== Multifunctional methyltransferase subunit TRM112-like protein (Trmt112), Rattus norvegicus ==

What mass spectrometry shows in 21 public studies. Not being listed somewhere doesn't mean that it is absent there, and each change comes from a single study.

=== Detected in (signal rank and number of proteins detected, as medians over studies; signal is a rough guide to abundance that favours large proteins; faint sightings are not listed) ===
* RCS cells  #970 of 3400 (1 study)
* PC12 cells  #1200 of 3700 (2 studies, 680 to 1600)
* cerebellum molecular layer  #1400 of 5100 (1 study)
* cerebellar white matter  #1600 of 4900 (1 study)
* thymus  #1500 of 3800 (1 study)
* left ventricle  #1900 of 5400 (1 study)
* right ventricle  #1900 of 5300 (1 study)
* left atrium  #2100 of 5600 (1 study)
* right atrium  #2100 of 5700 (1 study)
* astrocytes  #1700 of 3700 (1 study)
* ovary  #1500 of 2400 (1 study)
* liver  #2200 of 4100 (1 study)
* INS-1 cells  #2500 of 5000 (1 study)
* cortical neurons  #2100 of 3300 (2 studies, 1300 to 2900)
* cardiomyocytes  #2100 of 3000 (1 study)
* INS-1E cells  #4000 of 10000 (1 study)
* heart primordium  #3400 of 7200 (1 study)
* hippocampus  #3300 of 6000 (2 studies, 2100 to 4400)
* primitive heart tube  #3600 of 7100 (1 study)
* heart left ventricle  #2700 of 3900 (1 study)
* heart  #3700 of 5500 (2 studies, 2900 to 4500)
* cultured neuronal cells  #4300 of 6300 (1 study)

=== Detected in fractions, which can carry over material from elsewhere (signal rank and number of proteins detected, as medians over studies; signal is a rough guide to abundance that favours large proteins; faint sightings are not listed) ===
* INS-1E cells, cytoplasm  #1800 of 6800 (1 study)

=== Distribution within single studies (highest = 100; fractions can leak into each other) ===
* fractions of INS-1E cells: cytoplasm 100, membranes 27, whole 26, nucleus 18

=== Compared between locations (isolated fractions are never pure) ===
* Rattus norvegicus INS-1E cells; cytoplasm vs total lysate: 2.4-fold higher (n=3)
* Rattus norvegicus INS-1E cells; nucleus vs total lysate: 1.5-fold lower (n=3)